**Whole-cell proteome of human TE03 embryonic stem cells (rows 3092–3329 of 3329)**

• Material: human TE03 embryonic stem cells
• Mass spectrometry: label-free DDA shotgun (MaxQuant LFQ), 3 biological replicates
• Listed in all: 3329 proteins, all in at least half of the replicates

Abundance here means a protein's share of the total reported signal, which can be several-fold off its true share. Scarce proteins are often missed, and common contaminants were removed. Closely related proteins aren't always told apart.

| rank | gene name | protein name | abundance (ppm) | seen in |
| --- | --- | --- | --- | --- |
| 3092 | NTHL1 | Endonuclease III-like protein 1 | 5.4 | 2/3 |
| 3093 | CPS1 | Carbamoyl-phosphate synthase [ammonia], mitochondrial | 5.4 | 3/3 |
| 3094 | ITM2B | Integral membrane protein 2B | 5.4 | 2/3 |
| 3095 | PRPS2 | Ribose-phosphate pyrophosphokinase 2 | 5.4 | 2/3 |
| 3096 | DCTD | Deoxycytidylate deaminase | 5.4 | 2/3 |
| 3097 | COG3 | Conserved oligomeric Golgi complex subunit 3 | 5.4 | 2/3 |
| 3098 | NDRG3 | Protein NDRG3 | 5.4 | 2/3 |
| 3099 | PRKAG1 | 5'-AMP-activated protein kinase subunit gamma-1 | 5.3 | 2/3 |
| 3100 | IPO8 | Importin-8 | 5.3 | 3/3 |
| 3101 | RRP7A | Ribosomal RNA-processing protein 7 homolog A | 5.3 | 2/3 |
| 3102 | ARMC9 | LisH domain-containing protein ARMC9 | 5.3 | 2/3 |
| 3103 | MRI1 | Methylthioribose-1-phosphate isomerase | 5.3 | 3/3 |
| 3104 | MYO18A | Unconventional myosin-XVIIIa | 5.3 | 2/3 |
| 3105 | MAP4K4 | Mitogen-activated protein kinase kinase kinase kinase 4 | 5.3 | 3/3 |
| 3106 | AARS2 | Alanine--tRNA ligase, mitochondrial | 5.3 | 3/3 |
| 3107 | MSH3 | DNA mismatch repair protein Msh3 | 5.3 | 3/3 |
| 3108 | GOSR2 | Golgi SNAP receptor complex member 2 | 5.3 | 3/3 |
| 3109 | TMX4 | Thioredoxin-related transmembrane protein 4 | 5.3 | 2/3 |
| 3110 | SAR1B | Small COPII coat GTPase SAR1B | 5.3 | 2/3 |
| 3111 | COG6 | Conserved oligomeric Golgi complex subunit 6 | 5.2 | 3/3 |
| 3112 | PREB | Guanine nucleotide-exchange factor SEC12 | 5.2 | 3/3 |
| 3113 | TOM1 | Target of Myb1 membrane trafficking protein | 5.2 | 2/3 |
| 3114 | TFB1M | Dimethyladenosine transferase 1, mitochondrial | 5.2 | 3/3 |
| 3115 | NUBP1 | Cytosolic Fe-S cluster assembly factor NUBP1 | 5.2 | 2/3 |
| 3116 | GGA2 | ADP-ribosylation factor-binding protein GGA2 | 5.2 | 3/3 |
| 3117 | ALAD | Delta-aminolevulinic acid dehydratase | 5.2 | 2/3 |
| 3118 | BID | BH3-interacting domain death agonist | 5.2 | 3/3 |
| 3119 | COL18A1 | Collagen alpha-1(XVIII) chain | 5.2 | 2/3 |
| 3120 | TBC1D13 | TBC1 domain family member 13 | 5.2 | 2/3 |
| 3121 | DERA | Deoxyribose-phosphate aldolase | 5.1 | 3/3 |
| 3122 | SMYD3 | Histone-lysine N-methyltransferase SMYD3 | 5.1 | 3/3 |
| 3123 | CRIPTO3/CRIPTO | Protein CRIPTO3 | 5.1 | 2/3 |
| 3124 | SFRP2 | Secreted frizzled-related protein 2 | 5.1 | 2/3 |
| 3125 | DBT | Lipoamide acyltransferase component of branched-chain alpha-keto acid dehydrogenase complex, mitochondrial | 5.1 | 3/3 |
| 3126 | EXD2 | Exonuclease 3'-5' domain-containing protein 2 | 5.1 | 3/3 |
| 3127 | VWA8 | von Willebrand factor A domain-containing protein 8 | 5.1 | 3/3 |
| 3128 | GAN | Gigaxonin | 5 | 3/3 |
| 3129 | SNX9 | Sorting nexin-9 | 5 | 3/3 |
| 3130 | RAB4A | Ras-related protein Rab-4A | 5 | 2/3 |
| 3131 | AKAP1 | A-kinase anchor protein 1, mitochondrial | 5 | 2/3 |
| 3132 | VARS2 | Valine--tRNA ligase, mitochondrial | 4.9 | 3/3 |
| 3133 | LSG1 | Large subunit GTPase 1 homolog | 4.9 | 2/3 |
| 3134 | CLASP2 | CLIP-associating protein 2 | 4.9 | 3/3 |
| 3135 | RBBP5 | Retinoblastoma-binding protein 5 | 4.9 | 3/3 |
| 3136 | VKORC1L1 | Vitamin K epoxide reductase complex subunit 1-like protein 1 | 4.9 | 3/3 |
| 3137 | LGALSL | Galectin-related protein | 4.9 | 3/3 |
| 3138 | EMC4 | ER membrane protein complex subunit 4 | 4.9 | 3/3 |
| 3139 | EXOC3 | Exocyst complex component 3 | 4.9 | 3/3 |
| 3140 | NSMCE4A | Non-structural maintenance of chromosomes element 4 homolog A | 4.9 | 3/3 |
| 3141 | GSPT2 | Eukaryotic peptide chain release factor GTP-binding subunit ERF3B | 4.9 | 3/3 |
| 3142 | CNOT10 | CCR4-NOT transcription complex subunit 10 | 4.8 | 3/3 |
| 3143 | ORC5 | Origin recognition complex subunit 5 | 4.8 | 3/3 |
| 3144 | TJP3 | Tight junction protein ZO-3 | 4.8 | 2/3 |
| 3145 | RTN4IP1 | NAD(P)H oxidoreductase RTN4IP1, mitochondrial | 4.8 | 3/3 |
| 3146 | MEST | Mesoderm-specific transcript homolog protein | 4.8 | 3/3 |
| 3147 | GLE1 | mRNA export factor GLE1 | 4.8 | 3/3 |
| 3148 | NCDN | Neurochondrin | 4.7 | 3/3 |
| 3149 | TRIM22 | E3 ubiquitin-protein ligase TRIM22 | 4.7 | 3/3 |
| 3150 | UBE4A | Ubiquitin conjugation factor E4 A | 4.7 | 3/3 |
| 3151 | QNG1 | Queuosine 5'-phosphate N-glycosylase/hydrolase | 4.7 | 3/3 |
| 3152 | USP19 | Ubiquitin carboxyl-terminal hydrolase 19 | 4.7 | 3/3 |
| 3153 | MINPP1 | Multiple inositol polyphosphate phosphatase 1 | 4.7 | 2/3 |
| 3154 | HIF1AN | Hypoxia-inducible factor 1-alpha inhibitor | 4.7 | 2/3 |
| 3155 | SS18 | Protein SSXT | 4.7 | 3/3 |
| 3156 | DHX38 | Pre-mRNA-splicing factor ATP-dependent RNA helicase PRP16 | 4.7 | 3/3 |
| 3157 | EXOC7 | Exocyst complex component 7 | 4.6 | 2/3 |
| 3158 | TRAPPC2B/TRAPPC2 | Trafficking protein particle complex subunit 2B | 4.6 | 2/3 |
| 3159 | LDAH | Lipid droplet-associated hydrolase | 4.6 | 3/3 |
| 3160 | DOHH | Deoxyhypusine hydroxylase | 4.6 | 2/3 |
| 3161 | ODR4 | Protein odr-4 homolog | 4.6 | 3/3 |
| 3162 | LMAN2L | VIP36-like protein | 4.6 | 3/3 |
| 3163 | RCE1 | CAAX prenyl protease 2 | 4.6 | 3/3 |
| 3164 | GRAMD1A | Protein Aster-A | 4.6 | 2/3 |
| 3165 | ABHD5 | 1-acylglycerol-3-phosphate O-acyltransferase ABHD5 | 4.6 | 3/3 |
| 3166 | RBM19 | Probable RNA-binding protein 19 | 4.6 | 2/3 |
| 3167 | CDCA7L | Cell division cycle-associated 7-like protein | 4.5 | 2/3 |
| 3168 | CDK12/CDK13 | Cyclin-dependent kinase 12 | 4.5 | 3/3 |
| 3169 | DPH6 | Diphthine--ammonia ligase | 4.5 | 2/3 |
| 3170 | CAMK2G | Calcium/calmodulin-dependent protein kinase type II subunit gamma | 4.4 | 3/3 |
| 3171 | PKN1 | Serine/threonine-protein kinase N1 | 4.4 | 3/3 |
| 3172 | TOLLIP | Toll-interacting protein | 4.4 | 2/3 |
| 3173 | LPCAT3 | Lysophospholipid acyltransferase 5 | 4.4 | 3/3 |
| 3174 | PRORP | Mitochondrial ribonuclease P catalytic subunit | 4.4 | 2/3 |
| 3175 | DOCK6 | Dedicator of cytokinesis protein 6 | 4.3 | 2/3 |
| 3176 | RYBP | RING1 and YY1-binding protein | 4.3 | 2/3 |
| 3177 | NCAPD3 | Condensin-2 complex subunit D3 | 4.3 | 2/3 |
| 3178 | ATP1A2 | Sodium/potassium-transporting ATPase subunit alpha-2 | 4.3 | 2/3 |
| 3179 | PPIC | Peptidyl-prolyl cis-trans isomerase C | 4.2 | 3/3 |
| 3180 | INTS7 | Integrator complex subunit 7 | 4.2 | 3/3 |
| 3181 | ZNF622 | Cytoplasmic 60S subunit biogenesis factor ZNF622 | 4.2 | 3/3 |
| 3182 | AFG2B | ATPase family gene 2 protein homolog B | 4.2 | 3/3 |
| 3183 | TIMM8A | Mitochondrial import inner membrane translocase subunit Tim8 A | 4.2 | 3/3 |
| 3184 | USP47 | Ubiquitin carboxyl-terminal hydrolase 47 | 4.2 | 2/3 |
| 3185 | MICU1 | Calcium uptake protein 1, mitochondrial | 4.2 | 3/3 |
| 3186 | NAA30 | N-alpha-acetyltransferase 30 | 4.2 | 3/3 |
| 3187 | NKRF | NF-kappa-B-repressing factor | 4.1 | 2/3 |
| 3188 | TBCC | Tubulin-specific chaperone C | 4.1 | 2/3 |
| 3189 | PI4K2A | Phosphatidylinositol 4-kinase type 2-alpha | 4.1 | 2/3 |
| 3190 | PISD | Phosphatidylserine decarboxylase proenzyme, mitochondrial | 4.1 | 3/3 |
| 3191 | GGA3 | ADP-ribosylation factor-binding protein GGA3 | 4.1 | 2/3 |
| 3192 | ITGB5 | Integrin beta-5 | 4.1 | 3/3 |
| 3193 | VPS26C | Vacuolar protein sorting-associated protein 26C | 4.1 | 3/3 |
| 3194 | DVL2 | Segment polarity protein dishevelled homolog DVL-2 | 4 | 3/3 |
| 3195 | DLGAP5 | Disks large-associated protein 5 | 4 | 2/3 |
| 3196 | NAA16 | N-alpha-acetyltransferase 16, NatA auxiliary subunit | 4 | 2/3 |
| 3197 | ATG7 | Ubiquitin-like modifier-activating enzyme ATG7 | 4 | 2/3 |
| 3198 | ABHD14B | Putative protein-lysine deacylase ABHD14B | 4 | 2/3 |
| 3199 | SMG1 | Serine/threonine-protein kinase SMG1 | 4 | 3/3 |
| 3200 | FUCA1 | Tissue alpha-L-fucosidase | 4 | 3/3 |
| 3201 | P3H3 | Prolyl 3-hydroxylase 3 | 4 | 2/3 |
| 3202 | VPS18 | Vacuolar protein sorting-associated protein 18 homolog | 4 | 2/3 |
| 3203 | PRAF2 | PRA1 family protein 2 | 4 | 2/3 |
| 3204 | CAMSAP3 | Calmodulin-regulated spectrin-associated protein 3 | 4 | 3/3 |
| 3205 | CKS1B | Cyclin-dependent kinases regulatory subunit 1 | 4 | 2/3 |
| 3206 | MTR | Methionine synthase | 3.9 | 2/3 |
| 3207 | ALG11 | GDP-Man:Man(3)GlcNAc(2)-PP-Dol alpha-1,2-mannosyltransferase | 3.9 | 2/3 |
| 3208 | PTPN6 | Tyrosine-protein phosphatase non-receptor type 6 | 3.9 | 2/3 |
| 3209 | GRK2 | Beta-adrenergic receptor kinase 1 | 3.9 | 3/3 |
| 3210 | L1CAM | Neural cell adhesion molecule L1 | 3.9 | 3/3 |
| 3211 | KNTC1 | Kinetochore-associated protein 1 | 3.8 | 3/3 |
| 3212 | TLE5 | TLE family member 5 | 3.8 | 3/3 |
| 3213 | CEP170 | Centrosomal protein of 170 kDa | 3.8 | 2/3 |
| 3214 | KRT7 | Keratin, type II cytoskeletal 7 | 3.8 | 3/3 |
| 3215 | ALG8 | Dolichyl pyrophosphate Glc1Man9GlcNAc2 alpha-1,3-glucosyltransferase | 3.8 | 2/3 |
| 3216 | GNB4 | Guanine nucleotide-binding protein subunit beta-4 | 3.8 | 2/3 |
| 3217 | ATRX | Transcriptional regulator ATRX | 3.7 | 2/3 |
| 3218 | GID8 | Glucose-induced degradation protein 8 homolog | 3.7 | 2/3 |
| 3219 | LACTB | Serine beta-lactamase-like protein LACTB, mitochondrial | 3.7 | 2/3 |
| 3220 | FXR2 | RNA-binding protein FXR2 | 3.7 | 2/3 |
| 3221 | TDRP | Testis development-related protein | 3.6 | 3/3 |
| 3222 | GATD1 | Glutamine amidotransferase-like class 1 domain-containing protein 1 | 3.6 | 3/3 |
| 3223 | CD46 | Membrane cofactor protein | 3.6 | 3/3 |
| 3224 | POLR3D | DNA-directed RNA polymerase III subunit RPC4 | 3.5 | 3/3 |
| 3225 | ALG10B/ALG10 | Dol-P-Glc:Glc(2)Man(9)GlcNAc(2)-PP-Dol alpha-1,2-glucosyltransferase | 3.5 | 2/3 |
| 3226 | XPNPEP3 | Xaa-Pro aminopeptidase 3 | 3.5 | 2/3 |
| 3227 | SRA1 | Steroid receptor RNA activator 1 | 3.5 | 2/3 |
| 3228 | MRPL46 | Large ribosomal subunit protein mL46 | 3.5 | 2/3 |
| 3229 | NAA35 | N-alpha-acetyltransferase 35, NatC auxiliary subunit | 3.5 | 3/3 |
| 3230 | RBM42 | RNA-binding protein 42 | 3.5 | 2/3 |
| 3231 | ZNF217 | Zinc finger protein 217 | 3.5 | 3/3 |
| 3232 | FUCA2 | Plasma alpha-L-fucosidase | 3.5 | 2/3 |
| 3233 | FIBP | Acidic fibroblast growth factor intracellular-binding protein | 3.5 | 2/3 |
| 3234 | GPC6 | Glypican-6 | 3.4 | 3/3 |
| 3235 | P3H1 | Prolyl 3-hydroxylase 1 | 3.4 | 3/3 |
| 3236 | OGDHL | 2-oxoglutarate dehydrogenase-like, mitochondrial | 3.4 | 2/3 |
| 3237 | PRCC | Proline-rich protein PRCC | 3.4 | 2/3 |
| 3238 | MON2 | Protein MON2 homolog | 3.4 | 3/3 |
| 3239 | FKBP15 | FK506-binding protein 15 | 3.4 | 2/3 |
| 3240 | MSTO1 | Protein misato homolog 1 | 3.4 | 2/3 |
| 3241 | ARSK | Arylsulfatase K | 3.4 | 3/3 |
| 3242 | REEP6 | Receptor expression-enhancing protein 6 | 3.4 | 2/3 |
| 3243 | GIPC1 | PDZ domain-containing protein GIPC1 | 3.4 | 2/3 |
| 3244 | AP1S1/AP1S2 | AP-1 complex subunit sigma-1A | 3.3 | 2/3 |
| 3245 | NOP14 | Nucleolar protein 14 | 3.3 | 2/3 |
| 3246 | CSRP1 | Cysteine and glycine-rich protein 1 | 3.3 | 2/3 |
| 3247 | SIAE | Sialate O-acetylesterase | 3.3 | 2/3 |
| 3248 | GALNS | N-acetylgalactosamine-6-sulfatase | 3.3 | 2/3 |
| 3249 | MNS1 | Meiosis-specific nuclear structural protein 1 | 3.2 | 3/3 |
| 3250 | GFM2 | Ribosome-releasing factor 2, mitochondrial | 3.2 | 3/3 |
| 3251 | VPS51 | Vacuolar protein sorting-associated protein 51 homolog | 3.1 | 2/3 |
| 3252 | HECTD1 | E3 ubiquitin-protein ligase HECTD1 | 3.1 | 2/3 |
| 3253 | RAB43 | Ras-related protein Rab-43 | 3.1 | 3/3 |
| 3254 | MEAK7 | MTOR-associated protein MEAK7 | 3.1 | 2/3 |
| 3255 | RTL8C/RTL8B | Retrotransposon Gag-like protein 8C | 3.1 | 2/3 |
| 3256 | COG2 | Conserved oligomeric Golgi complex subunit 2 | 3.1 | 3/3 |
| 3257 | HSD11B2 | 11-beta-hydroxysteroid dehydrogenase type 2 | 3.1 | 2/3 |
| 3258 | CDK5 | Cyclin-dependent kinase 5 | 3.1 | 2/3 |
| 3259 | HEATR6 | HEAT repeat-containing protein 6 | 3 | 2/3 |
| 3260 | QPCTL | Glutaminyl-peptide cyclotransferase-like protein | 3 | 3/3 |
| 3261 | RMND1 | Required for meiotic nuclear division protein 1 homolog | 3 | 3/3 |
| 3262 | POLR3E | DNA-directed RNA polymerase III subunit RPC5 | 3 | 3/3 |
| 3263 | PDP1 | [Pyruvate dehydrogenase [acetyl-transferring]]-phosphatase 1, mitochondrial | 3 | 2/3 |
| 3264 | CIAO2A | Cytosolic iron-sulfur assembly component 2A | 3 | 3/3 |
| 3265 | PGM2L1 | Glucose 1,6-bisphosphate synthase | 3 | 2/3 |
| 3266 | RGS10 | Regulator of G-protein signaling 10 | 2.9 | 2/3 |
| 3267 | MRPS26 | Small ribosomal subunit protein mS26 | 2.9 | 2/3 |
| 3268 | VWA5A | von Willebrand factor A domain-containing protein 5A | 2.9 | 2/3 |
| 3269 | MANBA | Beta-mannosidase | 2.9 | 3/3 |
| 3270 | KIF23 | Kinesin-like protein KIF23 | 2.9 | 3/3 |
| 3271 | STK38 | Serine/threonine-protein kinase 38 | 2.9 | 2/3 |
| 3272 | GGCX | Vitamin K-dependent gamma-carboxylase | 2.8 | 2/3 |
| 3273 | CCNA2 | Cyclin-A2 | 2.8 | 2/3 |
| 3274 | NBAS | NBAS subunit of NRZ tethering complex | 2.8 | 3/3 |
| 3275 | MIA3 | Transport and Golgi organization protein 1 homolog | 2.8 | 2/3 |
| 3276 | COQ9 | Ubiquinone biosynthesis protein COQ9, mitochondrial | 2.7 | 2/3 |
| 3277 | SBF1 | Myotubularin-related protein 5 | 2.7 | 3/3 |
| 3278 | SMC6 | Structural maintenance of chromosomes protein 6 | 2.6 | 2/3 |
| 3279 | MTDH | Protein LYRIC | 2.6 | 2/3 |
| 3280 | RPP40 | Ribonuclease P protein subunit p40 | 2.6 | 2/3 |
| 3281 | MED18 | Mediator of RNA polymerase II transcription subunit 18 | 2.6 | 2/3 |
| 3282 | LARP6 | La-related protein 6 | 2.6 | 2/3 |
| 3283 | DOCK1 | Dedicator of cytokinesis protein 1 | 2.6 | 3/3 |
| 3284 | ATPAF2 | ATP synthase mitochondrial F1 complex assembly factor 2 | 2.6 | 2/3 |
| 3285 | CBFB | Core-binding factor subunit beta | 2.6 | 2/3 |
| 3286 | QSOX2 | Sulfhydryl oxidase 2 | 2.6 | 2/3 |
| 3287 | COG5 | Conserved oligomeric Golgi complex subunit 5 | 2.6 | 3/3 |
| 3288 | MTMR9 | Myotubularin-related protein 9 | 2.5 | 3/3 |
| 3289 | SURF1 | Surfeit locus protein 1 | 2.5 | 3/3 |
| 3290 | MTARC2 | Mitochondrial amidoxime reducing component 2 | 2.5 | 2/3 |
| 3291 | WRN | Bifunctional 3'-5' exonuclease/ATP-dependent helicase WRN | 2.4 | 3/3 |
| 3292 | COMMD10 | COMM domain-containing protein 10 | 2.4 | 3/3 |
| 3293 | CEMIP2 | Cell surface hyaluronidase CEMIP2 | 2.4 | 2/3 |
| 3294 | DDX31 | ATP-dependent DNA helicase DDX31 | 2.4 | 2/3 |
| 3295 | UCK2 | Uridine-cytidine kinase 2 | 2.4 | 2/3 |
| 3296 | EHMT1 | Histone-lysine N-methyltransferase EHMT1 | 2.4 | 2/3 |
| 3297 | GLTP | Glycolipid transfer protein | 2.2 | 2/3 |
| 3298 | NUS1 | Dehydrodolichyl diphosphate synthase complex subunit NUS1 | 2.2 | 2/3 |
| 3299 | URB2 | Unhealthy ribosome biogenesis protein 2 homolog | 2.2 | 2/3 |
| 3300 | NISCH | Nischarin | 2.2 | 2/3 |
| 3301 | KIF1C | Kinesin-like protein KIF1C | 2.2 | 3/3 |
| 3302 | RNF31 | E3 ubiquitin-protein ligase RNF31 | 2.2 | 3/3 |
| 3303 | TSR2 | Pre-rRNA-processing protein TSR2 homolog | 2.1 | 2/3 |
| 3304 | PRKD2 | Serine/threonine-protein kinase D2 | 2.1 | 2/3 |
| 3305 | ACAA1 | 3-ketoacyl-CoA thiolase, peroxisomal | 2.1 | 3/3 |
| 3306 | QRSL1 | Glutamyl-tRNA(Gln) amidotransferase subunit A, mitochondrial | 2.1 | 2/3 |
| 3307 | RNF214 | RING finger protein 214 | 2.1 | 2/3 |
| 3308 | RBMXL1 | RNA binding motif protein, X-linked-like-1 | 2.1 | 2/3 |
| 3309 | ZBED1 | E3 SUMO-protein ligase ZBED1 | 2 | 3/3 |
| 3310 | BAIAP2L1 | BAR/IMD domain-containing adapter protein 2-like 1 | 2 | 3/3 |
| 3311 | MLH1 | DNA mismatch repair protein Mlh1 | 2 | 2/3 |
| 3312 | HPCAL1 | Hippocalcin-like protein 1 | 2 | 2/3 |
| 3313 | SCFD2 | Sec1 family domain-containing protein 2 | 1.9 | 3/3 |
| 3314 | ACP3 | Prostatic acid phosphatase | 1.8 | 2/3 |
| 3315 | CWC22 | Pre-mRNA-splicing factor CWC22 homolog | 1.8 | 3/3 |
| 3316 | DXO | Decapping and exoribonuclease protein | 1.8 | 2/3 |
| 3317 | JARID2 | Protein Jumonji | 1.8 | 3/3 |
| 3318 | HLTF | Helicase-like transcription factor | 1.7 | 2/3 |
| 3319 | DCUN1D5 | DCN1-like protein 5 | 1.7 | 2/3 |
| 3320 | AP1G2 | AP-1 complex subunit gamma-like 2 | 1.5 | 2/3 |
| 3321 | CENPX | Centromere protein X | 1.5 | 3/3 |
| 3322 | CFAP46 | Cilia- and flagella-associated protein 46 | 1.2 | 2/3 |
| 3323 | THADA | tRNA (32-2'-O)-methyltransferase regulator THADA | 1.2 | 2/3 |
| 3324 | RARS2 | Probable arginine--tRNA ligase, mitochondrial | 1.2 | 2/3 |
| 3325 | CTNNAL1 | Alpha-catulin | 1.1 | 2/3 |
| 3326 | ASCC2 | Activating signal cointegrator 1 complex subunit 2 | 0.9 | 2/3 |
| 3327 | RBM34 | RNA-binding protein 34 | 0.83 | 2/3 |
| 3328 | CDC123 | Translation initiation factor eIF2 assembly protein | 0.69 | 2/3 |
| 3329 | TRAPPC8 | Trafficking protein particle complex subunit 8 | 0.67 | 2/3 |